# Rattus norvegicus Smad1 – Mothers against decapentaplegic homolog 1

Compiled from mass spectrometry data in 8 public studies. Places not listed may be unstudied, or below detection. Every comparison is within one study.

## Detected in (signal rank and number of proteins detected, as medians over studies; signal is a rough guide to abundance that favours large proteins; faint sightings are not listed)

* left ventricle [#1800 of 5400 (1 study)]
* right atrium [#2200 of 5700 (1 study)]
* right ventricle [#2200 of 5300 (1 study)]
* left atrium [#2400 of 5600 (1 study)]
* Sertoli cells [#2200 of 4400 (1 study)]
* cultured neuronal cells [#2800 of 6300 (1 study)]
* trigeminal ganglion [#2500 of 4800 (1 study)]
* submandibular gland [#3200 of 4700 (1 study)]
* heart [#4100 of 6700 (1 study)]
* heart primordium [#4900 of 7200 (1 study)]
* INS-1E cells [#6700 of 10000 (1 study)]

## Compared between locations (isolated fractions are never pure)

* heart tissue of rats; left atrium vs left ventricle: 1.7x lower (n=3)